**Transmembrane emp24 domain-containing protein, putative (PF3D7_1333300), Plasmodium falciparum**

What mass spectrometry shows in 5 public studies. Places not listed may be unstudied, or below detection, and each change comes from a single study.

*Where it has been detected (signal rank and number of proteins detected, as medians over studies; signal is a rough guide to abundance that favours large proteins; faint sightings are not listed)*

- gametocytes: no. 220 of 4300 (1 study)
- stage V gametocytes: no. 520 of 2300 (1 study)
- asexual blood stage (Plasmodium falciparum with Homo sapiens): no. 990 of 5900 (1 study)
- cultured cells: no. 900 of 3800 (2 studies, 900 to 910)
- cultured cells (Plasmodium falciparum with Homo sapiens): no. 1600 of 2500 (1 study)